Vitis vinifera VIT_05s0077g00950 (ATP citrate synthase)

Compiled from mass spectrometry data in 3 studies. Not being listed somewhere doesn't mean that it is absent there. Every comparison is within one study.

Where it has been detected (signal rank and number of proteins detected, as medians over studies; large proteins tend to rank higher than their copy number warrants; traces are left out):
berry skin	#27 of 1000 (1 study)
berry skin (Vitis vinifera with Vitis labrusca)	#31 of 820 (1 study)
berry mesocarp	#50 of 1400 (1 study)
berry skin (Vitis vinifera with Vitis berlandieri with Vitis riparia)	#45 of 1000 (1 study)
leaf petiole (Vitis vinifera with Grapevine red blotch virus)	#110 of 4000 (1 study)
young leaf (Vitis vinifera with Grapevine red blotch virus)	#130 of 2400 (1 study)
young leaf	#150 of 2400 (1 study)
leaf petiole	#200 of 3900 (1 study)
leaf (Vitis vinifera with Grapevine red blotch virus)	#190 of 3000 (1 study)
leaf	#270 of 2900 (1 study)